# BT_0867, SusC homolog, Bacteroides thetaiotaomicron [Q8A9E8]

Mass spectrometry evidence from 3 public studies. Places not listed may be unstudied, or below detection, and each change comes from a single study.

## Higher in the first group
• bamH deletion vs wild type, in total membrane fraction of Bacteroides thetaiotaomicron VPI-5482 cultured anaerobically in rich medium: 24-fold (n=3)
• rokA (glucokinase) deletion vs wild type, in whole cells of Bacteroides thetaiotaomicron VPI-5482: 4.8-fold (n=5)
• rokA deletion in ppGpp0 background vs ppGpp0 alone, in whole cells of Bacteroides thetaiotaomicron VPI-5482: 1.9-fold (n=6)

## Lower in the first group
• glucose-6-phosphate dehydrogenase (BT1221) deletion vs wild type, in outer membrane vesicles from cultures of Bacteroides thetaiotaomicron VPI-5482: 1.6-fold (n=5)